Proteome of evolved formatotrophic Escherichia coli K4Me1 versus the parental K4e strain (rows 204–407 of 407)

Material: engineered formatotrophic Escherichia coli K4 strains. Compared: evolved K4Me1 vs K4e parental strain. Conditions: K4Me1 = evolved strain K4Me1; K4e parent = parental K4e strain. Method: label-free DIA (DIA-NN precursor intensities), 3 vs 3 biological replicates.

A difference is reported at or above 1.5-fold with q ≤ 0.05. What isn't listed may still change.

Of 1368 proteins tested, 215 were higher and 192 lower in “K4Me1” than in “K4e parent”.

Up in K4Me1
Dihydropteroate synthase (folP) [VIPVVEAIAQR]: 2.5×, q=0.03; Nitrogen regulatory protein (ptsN) [QLSLPPQVVFEAILTR]: 2.5×, q=0.03; Anaerobic C4-dicarboxylate transporter DcuA (dcuA) [LEEGLVELR]: 2.5×, q=0.04; Uncharacterized N-acetyltransferase YhbS (yhbS) [WPGTESAFQVHR]: 2.5×, q=0.02; Histidine-binding periplasmic protein (hisJ) [IGTDPTYAPFESK]: 2.5×, q=0.002; Leu/Ile/Val-binding protein (livJ) [GYQLILR]: 2.5×, q=0.0004; Glucosamine-6-phosphate deaminase (nagB) [LIPLTTAEQVGK]: 2.5×, q=0.009; Co-chaperone protein HscB (hscB) [YQLDTQALSLR]: 2.4×, q=0.01; Chain length determinant protein (wzzB) [QNLLDIESLK]: 2.4×, q=0.02; Alpha-ketoglutarate permease (kgtP) [AEMFPAQVR]: 2.4×, q=0.01; Uncharacterized oxidoreductase YgfF (ygfF) [AIALVTGGSR]: 2.4×, q=0.001.
D-methionine-binding lipoprotein MetQ (metQ) [IVELEAPQLPR]: 2.4×, q=6e-05; Oxidoreductase UcpA (ucpA) [TALITGALQGIGEGIAR]: 2.4×, q=0.005; Galactitol permease IIC component (gatC) [VIKPIMDGLTPIAK]: 2.4×, q=0.003; Outer membrane protein C (ompC) [INLLDDNQFTR]: 2.3×, q=0.01; Aspartate carbamoyltransferase regulatory chain (pyrI) [ITIGLNLPSGEMGR]: 2.3×, q=0.002; HTH-type transcriptional regulator CysB (cysB) [HLTQVTPAGQEIIR]: 2.3×, q=0.01; Phosphate-binding protein PstS (pstS) [LPSQNIAVVR]: 2.3×, q=0.009; PTS system mannose-specific EIIAB component (manX) [IIVVSDEVAADTVR]: 2.3×, q=0.006; D-lactate dehydrogenase (dld) [HILANFENLPVAGEYMHR]: 2.3×, q=0.003; 2-dehydro-3-deoxyphosphooctonate aldolase (kdsA) [IITDVHEPSQAQPVADVVDVIQLPAFLAR]: 2.3×, q=0.003; Phosphoenolpyruvate carboxykinase (pckA) [DALLENVTVR]: 2.3×, q=0.0001.
Aspartate carbamoyltransferase catalytic chain (pyrB) [HIISINDLSR]: 2.3×, q=0.0003; Orotidine 5'-phosphate decarboxylase (pyrF) [GFDIFLDLK]: 2.2×, q=0.02; Xylulose kinase (xylB) [TGGDVGPALGAAR]: 2.2×, q=0.05; Probable deferrochelatase/peroxidase YfeX (yfeX) [FPDAHLGAVVAFGNNTWR]: 2.2×, q=0.008; Cell division protein FtsA (ftsA) [VFHTQVR]: 2.2×, q=0.04; Ribosome maturation factor RimP (rimP) [FVGEEVTLVLR]: 2.2×, q=0.01; Non-specific ribonucleoside hydrolase RihC (rihC) [LVIMGGSAGR]: 2.1×, q=0.04; Glyoxylate/hydroxypyruvate reductase A (ghrA) [SGDNDSADYALVWHPPVEMLAGR]: 2.1×, q=0.002; D-cysteine desulfhydrase (dcyD) [AMAGLIDGISQK]: 2.1×, q=0.004; Fumarate hydratase class I, aerobic (fumA) [VAPEALTLLAR]: 2.1×, q=0.006; dTDP-4-dehydrorhamnose 3,5-epimerase (rfbC) [LFTLDELIR]: 2.1×, q=0.03.
Stationary phase-inducible protein CsiE (csiE) [MPTLAPPSVLSAPQRR]: 2.1×, q=0.04; Outer-membrane lipoprotein carrier protein (lolA) [FTFTPPQGVTVDDQR]: 2×, q=0.05; Transcriptional regulatory protein RcsB (rcsB) [LDAHVLITDLSMPGDK]: 2×, q=0.03; Citrate synthase (gltA) [HIPEFVR]: 2×, q=0.0008; ABC transporter periplasmic-binding protein YtfQ (ytfQ) [DAEIPVFLLDR]: 2×, q=0.01; Ribosome-associated inhibitor A (raiA) [QMEITPAIR]: 2×, q=0.02; Branched-chain-amino-acid aminotransferase (ilvE) [AGGNYLSSLLVGSEAR]: 2×, q=0.009; Universal stress protein F (uspF) [TILVPIDISDSELTQR]: 2×, q=0.007; Bifunctional protein HldE (hldE) [LVGLTGIDDAAR]: 2×, q=0.02; Mannonate dehydratase (uxuA) [AIIEDAGLVWSVVESVPIHEDIK]: 2×, q=0.02; D-ribose-binding periplasmic protein (rbsB) [LAATIAQLPDQIGAK]: 2×, q=0.005.
Ribosomal RNA large subunit methyltransferase K/L (rlmL) [ETASIALDLSGDGLHLR]: 2×, q=0.01; Polyphosphate kinase (ppk) [LYTDYSLLTADAR]: 2×, q=0.02; Ribulose-phosphate 3-epimerase (rpe) [QYLIAPSILSADFAR]: 2×, q=0.01; Colicin I receptor (cirA) [DAPASISVITQEDLQR]: 1.9×, q=0.05; Protein-export protein SecB (secB) [ECITSMVSR]: 1.9×, q=0.02; Mannose permease IID component (manZ) [SNLFQGSWNFER]: 1.9×, q=0.008; Malate synthase G (glcB) [IQAALDEWHR]: 1.9×, q=0.003; Periplasmic oligopeptide-binding protein (oppA) [KPITDLGVK]: 1.9×, q=0.0003; Acyl-[acyl-carrier-protein]--UDP-N-acetylglucosamine O-acyltransferase (lpxA) [TLDEVKPEIAELAETYPEVK]: 1.9×, q=0.02; Peptidase B (pepB) [AVDLISNVAGDR]: 1.9×, q=0.0004; Enhancing lycopene biosynthesis protein 2 (elbB) [IFDFPLR]: 1.9×, q=0.02.
Transcriptional regulatory protein PhoP (phoP) [VLVVEDNALLR]: 1.9×, q=0.009; Cytochrome bo(3) ubiquinol oxidase subunit 2 (cyoA) [VTSNSVMNSFFIPR]: 1.9×, q=0.01; Uncharacterized lipoprotein YedD (yedD) [ALVSPEAIGSLIVTK]: 1.9×, q=0.03; Lactaldehyde reductase (fucO) [AIGIISNNPEFADVR]: 1.9×, q=0.03; ATP synthase subunit alpha (atpA) [GPLDHDGFSAVEAIAPGVIER]: 1.8×, q=0.001; NAD(P) transhydrogenase subunit beta (pntB) [EITAEETAELLK]: 1.8×, q=0.02; NADP-dependent malic enzyme (maeB) [DLALAYSPGVAAPCLEIEKDPLK]: 1.8×, q=0.001; Cystathionine beta-lyase MetC (metC) [VAEWLAEHPQVAR]: 1.8×, q=0.01; ATP synthase subunit beta (atpD) [YTLAGTEVSALLGR]: 1.8×, q=0.0003; ABC transporter arginine-binding protein 1 (artJ) [VTDPQYFGTGLGIAVRPDNK]: 1.8×, q=0.01; DNA ligase (ligA) [VGAAPLAAFSQIR]: 1.8×, q=0.004.
UDP-N-acetylmuramate:L-alanyl-gamma-D-glutamyl-meso-diaminopimelate ligase (mpl) [IIAVLEPR]: 1.8×, q=0.05; Dihydrolipoyl dehydrogenase (lpdA) [YDAVLVAIGR]: 1.8×, q=0.001; NAD(P) transhydrogenase subunit alpha (pntA) [VIGYTDLPGR]: 1.8×, q=0.004; Universal stress protein G (uspG) [HANLPVLVVR]: 1.8×, q=0.03; UTP--glucose-1-phosphate uridylyltransferase (galU) [ADVAPSNLAIVGR]: 1.8×, q=0.007; Transcription elongation factor GreA (greA) [RPEIIAAIAEAR]: 1.8×, q=0.009; Isocitrate dehydrogenase (icd) [EEFGGELIDGGPWLK]: 1.8×, q=0.0004; Dipeptide transport ATP-binding protein DppD (dppD) [AIDLLNQVGIPDPASR]: 1.7×, q=0.02; PTS system mannitol-specific EIICBA component (mtlA) [LGAENIFLGR]: 1.7×, q=0.01; UPF0265 protein YeeX (yeeX) [METTKPSFQDVLEFVR]: 1.7×, q=0.02; Protein QmcA (qmcA) [QSAFLQAEAR]: 1.7×, q=0.05.
Periplasmic serine endoprotease DegP (degP) [LTLGLLR]: 1.7×, q=0.004; Transcription termination/antitermination protein NusA (nusA) [ELLEIEGLDEPTVEALR]: 1.7×, q=0.002; DNA-binding protein HU-beta (hupB) [IAAGADISK]: 1.7×, q=0.007; Glucose-1-phosphatase (agp) [LKNGYQDSLFTSPEVAR]: 1.7×, q=0.003; Nucleoside diphosphate kinase (ndk) [DLLGATNPANALAGTLR]: 1.7×, q=0.007; NADH-quinone oxidoreductase subunit F (nuoF) [NPGLWELPFGTTAR]: 1.7×, q=0.02; Fumarate reductase flavoprotein subunit (frdA) [AAIAAAQANPNAK]: 1.7×, q=0.01; UPF0502 protein YceH (yceH) [YQLTALEAR]: 1.7×, q=0.01; Mannose-6-phosphate isomerase (manA) [YIDIPELVANVK]: 1.6×, q=0.02; L-glyceraldehyde 3-phosphate reductase (gpr) [VWLANPER]: 1.6×, q=0.003; 2-deoxyglucose-6-phosphate phosphatase (yniC) [SIVVPAPEAQNDPR]: 1.6×, q=0.03.
Acetyl-coenzyme A carboxylase carboxyl transferase subunit beta (accD) [LMNLPAPNPEAPR]: 1.6×, q=0.02; Cytochrome bo(3) ubiquinol oxidase subunit 1 (cyoB) [DLTGDPWGGR]: 1.6×, q=0.01; Aspartate ammonia-lyase (aspA) [AGLNEINLPELQAGSSIMPAK]: 1.6×, q=0.007; 3'(2'),5'-bisphosphate nucleotidase CysQ (cysQ) [ESFLNPGFR]: 1.6×, q=0.02; 6-phosphogluconate dehydrogenase, decarboxylating (gnd) [AAVLPANLIQAQR]: 1.6×, q=0.004; FKBP-type peptidyl-prolyl cis-trans isomerase FkpA (fkpA) [LVIPPELAYGK]: 1.6×, q=0.03; Fumarate reductase iron-sulfur subunit (frdB) [VEALANFPIER]: 1.6×, q=0.03; Soluble pyridine nucleotide transhydrogenase (sthA) [SSFADILNHADNVINQQTR]: 1.6×, q=0.005; Uncharacterized protein YqcA (yqcA) [DSLGFQPNLR]: 1.6×, q=0.05; Transcriptional regulatory protein OmpR (ompR) [SIDVQISR]: 1.6×, q=0.009; Phosphocarrier protein HPr (ptsH) [PAAQFVK]: 1.6×, q=0.03.
Putative NAD(P)H nitroreductase YdjA (ydjA) [SGALTESPVVR]: 1.6×, q=0.02; 3-octaprenyl-4-hydroxybenzoate carboxy-lyase (ubiD) [ITLPVDPHLEITEIADR]: 1.6×, q=0.02; Cytidine deaminase (cdd) [TPLSNFNVGAIAR]: 1.6×, q=0.02; L-arabinose-binding periplasmic protein (araF) [FTEVTDVVLITR]: 1.6×, q=0.02; ATP synthase subunit b (atpF) [EIADGLASAER]: 1.6×, q=0.008; Dihydroxy-acid dehydratase (ilvD) [GIQLQVSDAELAAR]: 1.6×, q=0.02; Cystathionine gamma-synthase (metB) [LVLVESPSNPLLR]: 1.6×, q=0.006; Cystine-binding periplasmic protein (fliY) [IDAILVDR]: 1.5×, q=0.05; NADH-quinone oxidoreductase subunit C/D (nuoC) [TPSFAHLQQIPAAIR]: 1.5×, q=0.04; Glutamine--fructose-6-phosphate aminotransferase [isomerizing] (glmS) [FIFLEEGDIAEITR]: 1.5×, q=0.03; Succinate dehydrogenase iron-sulfur subunit (sdhB) [IVIRPLPGLPVIR]: 1.5×, q=0.004.
Fructose-1,6-bisphosphatase class 1 (fbp) [ILDIIPETLHQR]: 1.5×, q=0.03.

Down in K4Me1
Small-conductance mechanosensitive channel (mscS) [QILTNIIQSEDR]: 2.3×, q=0.001; Transcription-repair-coupling factor (mfd) [NLALICESDLLGER]: 2.2×, q=0.003; 3-isopropylmalate dehydratase small subunit (leuD) [FTIDAFR]: 2.1×, q=0.007; ATP-dependent protease subunit HslV (hslV) [ALLENTELSAR]: 2.1×, q=0.003; 10 kDa chaperonin (groS) [VGDIVIFNDGYGVK]: 2.1×, q=0.0008; Uncharacterized protein YdiJ (ydiJ) [ILTGSEGTLAFITEAR]: 2.1×, q=0.005; Quinoprotein glucose dehydrogenase (gcd) [VPVIYAPAK]: 2.1×, q=0.004; Glutaredoxin-2 (grxB) [SPAIEEWLR]: 2.1×, q=0.0009; hflX [TGLILDIFAQR]: 2.1×, q=0.03; Exodeoxyribonuclease 7 large subunit (xseA) [IPVVSAVGHETDVTIADFVADLR]: 2.1×, q=0.04.
2,3-dihydro-2,3-dihydroxybenzoate dehydrogenase (entA) [LDALVNAAGILR]: 2×, q=0.04; Glutathionyl-hydroquinone reductase YqjG (yqjG) [VTVPVLWDK]: 2×, q=0.02; Serine/threonine transporter SstT (sstT) [SSAANIPVNMALCEK]: 2×, q=0.04; Protein YhjK (yhjK) [IQPGTLILEVTESR]: 2×, q=0.02; GTP-binding protein TypA/BipA (typA) [LDYVIPSR]: 2×, q=0.0004; Ribose-5-phosphate isomerase A (rpiA) [IIASVAEK]: 2×, q=0.006; Inosine-5'-monophosphate dehydrogenase (guaB) [LVPEGIEGR]: 2×, q=0.003; 33 kDa chaperonin (hslO) [TEELLTLPANEVLWR]: 2×, q=0.007; Alpha,alpha-trehalose-phosphate synthase (otsA) [LDLVQFQR]: 2×, q=0.02; ATP-dependent Clp protease ATP-binding subunit ClpX (clpX) [VVIDESVIDGQSK]: 2×, q=0.01.
Spermidine synthase (speE) [VMALDGVVQTTER]: 1.9×, q=0.01; Trehalose-6-phosphate phosphatase (otsB) [TEPLTETPELSAK]: 1.9×, q=0.03; NADPH-dependent curcumin reductase (curA) [VFDAVLPLLNTSAR]: 1.9×, q=0.004; Probable ATP-dependent transporter SufC (sufC) [MPEDLLTR]: 1.9×, q=0.003; Sulfite reductase (cysI) [VATTDEEPILGQTYLPR]: 1.9×, q=0.0009; Cysteine desulfurase (sufS) [ADFPVLSR]: 1.9×, q=0.01; Glucose-6-phosphate isomerase (pgi) [VFEGNRPTNSILLR]: 1.9×, q=0.001; Adenylosuccinate synthetase (purA) [TGWLDTVAVR]: 1.9×, q=0.002; Uncharacterized protein YccU (yccU) [DAGLNVVMDR]: 1.9×, q=0.03; Universal stress protein A (uspA) [HILIAVDLSPESK]: 1.8×, q=0.004.
Pyruvate dehydrogenase [ubiquinone] (poxB) [GLDDLAKPSEK]: 1.8×, q=0.004; Cold shock-like protein CspE (cspE) [GFGFITPEDGSK]: 1.8×, q=0.04; 50S ribosomal protein L30 (rpmD) [ATLLGLGLR]: 1.8×, q=0.007; Catalase-peroxidase (katG) [ADLVFGSNSVLR]: 1.8×, q=0.004; 30S ribosomal protein S21 (rpsU) [ENEPFDVALR]: 1.8×, q=0.007; Pyruvate kinase I (pykF) [LDAPLIVVATQGGK]: 1.8×, q=0.0003; 50S ribosomal protein L27 (rpmA) [FGGESVLAGSIIVR]: 1.8×, q=0.01; UPF0250 protein YbeD (ybeD) [VMGQALPELVDQVVEVVQR]: 1.8×, q=0.009; Quinone oxidoreductase 1 (qorA) [AIGINFIDTYIR]: 1.8×, q=0.0008; 50S ribosomal protein L24 (rplX) [VIVEGINLVK]: 1.8×, q=0.008.
Uncharacterized symporter YdjN (ydjN) [SSAASIPLNVEAQTR]: 1.8×, q=0.03; 50S ribosomal protein L14 (rplN) [IFGPVTR]: 1.7×, q=0.003; L-serine dehydratase 1 (sdaA) [GMNTEGVLPGPLR]: 1.7×, q=0.0009; 2-octaprenyl-3-methyl-6-methoxy-1,4-benzoquinol hydroxylase (ubiF) [LGYVTPLAAGAFPLTR]: 1.7×, q=0.02; Protein DcrB (dcrB) [LSFSLPADMTDQSGK]: 1.7×, q=0.04; 50S ribosomal protein L28 (rpmB) [GIDTVLAELR]: 1.7×, q=0.002; 2-dehydro-3-deoxygluconokinase (kdgK) [LPGLYYIETDSTGER]: 1.7×, q=0.01; PhoH-like protein (ybeZ) [LGFLPGDLSQK]: 1.7×, q=0.004; Arginine transport ATP-binding protein ArtP (artP) [VLNLLEMPR]: 1.7×, q=0.01; Tryptophan biosynthesis protein TrpCF (trpC) [ALSVGETLPAR]: 1.7×, q=0.01.
tRNA (cytidine/uridine-2'-O-)-methyltransferase TrmJ (trmJ) [SVAEAANTPVALVFGR]: 1.7×, q=0.02; Phosphate acyltransferase (plsX) [VALELVK]: 1.7×, q=0.05; Uncharacterized oxidoreductase YajO (yajO) [VGDLPEGLSR]: 1.6×, q=0.01; Glycine--tRNA ligase alpha subunit (glyQ) [EAQQLLALENPLPLPAYER]: 1.6×, q=0.01; Nicotinate-nucleotide pyrophosphorylase [carboxylating] (nadC) [INLDIPGAVAQALR]: 1.6×, q=0.04; Uncharacterized aldolase LsrF (lsrF) [TVMLAFDHGYFQGPTTGLER]: 1.6×, q=0.02; Phosphopentomutase (deoB) [GPLNLPNLTR]: 1.6×, q=0.001; 50S ribosomal protein L23 (rplW) [SNTIVLK]: 1.6×, q=0.03; Uncharacterized protein YjbR (yjbR) [TSPELAELLR]: 1.6×, q=0.03; 30S ribosomal protein S14 (rpsN) [AIISDVNASDEDR]: 1.6×, q=0.02.
Peptide deformylase (def) [LVLINPELLEK]: 1.6×, q=0.05; Aldehyde-alcohol dehydrogenase (adhE) [AVTNVAELNALVER]: 1.6×, q=0.004; 50S ribosomal protein L16 arginine hydroxylase (ycfD) [ELISGFADYVLQR]: 1.6×, q=0.009; 30S ribosomal protein S20 (rpsT) [AFNEMQPIVDR]: 1.6×, q=0.03; Osmotically-inducible protein Y (osmY) [LLADDIVPSR]: 1.6×, q=0.03; Alanine--tRNA ligase (alaS) [GGGRPDMAQAGGTDAAALPAALASVK]: 1.6×, q=0.002; Uncharacterized protein YgaU (ygaU) [IYPGQVLR]: 1.6×, q=0.001; Uncharacterized protein YhiI (yhiI) [VNEELPWPDDLVVR]: 1.6×, q=0.01; 30S ribosomal protein S12 (rpsL) [ATVNQLVR]: 1.6×, q=0.02; 4-aminobutyrate aminotransferase GabT (gabT) [ILVPLTIEDAQIR]: 1.6×, q=0.003.
Phosphomethylpyrimidine synthase (thiC) [EIQLSPTLIGGSK]: 1.6×, q=0.01; Deoxyribose-phosphate aldolase (deoC) [IMMEVIR]: 1.6×, q=0.01; Aconitate hydratase 1 (acnA) [DIWPSAQEIAR]: 1.6×, q=0.007; DNA protection during starvation protein (dps) [DDDTADILTAASR]: 1.6×, q=0.007; 50S ribosomal protein L2 (rplB) [AGDQIQSGVDAAIKPGNTLPMR]: 1.6×, q=0.004; Ketol-acid reductoisomerase (ilvC) [DSGLDISYALR]: 1.6×, q=0.01; Vitamin B12 transport periplasmic protein BtuE (btuE) [APLYPDDILWNFEK]: 1.6×, q=0.01; Adenylosuccinate lyase (purB) [DLTDSTVLR]: 1.6×, q=0.005; 50S ribosomal protein L20 (rplT) [VAFTALVEK]: 1.6×, q=0.01; 50S ribosomal protein L13 (rplM) [LATELAR]: 1.5×, q=0.009.
Sulfur carrier protein ThiS adenylyltransferase (thiF) [LLSGIETPAGELR]: 1.5×, q=0.04; Sulfite reductase (cysJ) [LQHYAATTPIVDMVR]: 1.5×, q=0.004; Ethanolamine ammonia-lyase heavy chain (eutB) [EFGVELAMLDEAR]: 1.5×, q=0.04; Valine--pyruvate aminotransferase (avtA) [PNIELLPEGQFK]: 1.5×, q=0.01; Alkyl hydroperoxide reductase subunit F (ahpF) [ELLAEIAELSDK]: 1.5×, q=0.005; Protein RecA (recA) [IVEIYGPESSGK]: 1.5×, q=0.006; D-alanine--D-alanine ligase A (ddlA) [VVVPAAIAPEINDK]: 1.5×, q=0.03; Uncharacterized GST-like protein YibF (yibF) [SLDVLEGYLVDGTLK]: 1.5×, q=0.03; Peptidoglycan-associated lipoprotein (pal) [LQMQQLQQNNIVYFDLDKYDIR]: 1.5×, q=0.009; Oxidoreductase YdhF (ydhF) [ITIAPQGPEFSR]: 1.5×, q=0.03.
50S ribosomal protein L5 (rplE) [LITIAVPR]: 1.5×, q=0.03; Glycine--tRNA ligase beta subunit (glyS) [TFLVEIGTEELPPK]: 1.5×, q=0.01; Uncharacterized protein YbbN (ybbN) [NEEALELLFGHLR]: 1.5×, q=0.04.